mettl1 tRNA (guanine-N(7)-)-methyltransferase, Danio rerio [Q5XJ57]

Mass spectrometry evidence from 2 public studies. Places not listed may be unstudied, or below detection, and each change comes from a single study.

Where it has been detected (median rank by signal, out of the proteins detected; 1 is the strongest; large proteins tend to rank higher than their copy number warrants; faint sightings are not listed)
• liver  #2900 of 5200 (1 study)
• PAC2 cells  #4100 of 6400 (1 study)

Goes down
• day 28 (late stationary phase) vs day 4 (early exponential phase) — zebrafish PAC2 embryonic cell line cultured cells — 1.6-fold (n=3)
• day 18 (early stationary phase) vs day 7 (mid-exponential phase) — zebrafish PAC2 embryonic cell line cultured cells — 1.5-fold (n=3)